**Cytochrome P450 3A9 (Cyp3a9), Rattus norvegicus [P51538]**

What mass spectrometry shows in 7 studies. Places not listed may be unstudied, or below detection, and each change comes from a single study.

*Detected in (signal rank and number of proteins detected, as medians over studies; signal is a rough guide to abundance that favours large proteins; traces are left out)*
liver  #870 of 3000 (6 studies, 620 to 2400)

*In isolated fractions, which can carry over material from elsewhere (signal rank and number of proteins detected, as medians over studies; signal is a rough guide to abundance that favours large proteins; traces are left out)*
liver, microsomes  #720 of 5400 (1 study)

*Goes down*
pregnancy (day 18 of gestation) vs non-pregnant [liver of adult female Wistar rats]: 1.9-fold (n=7)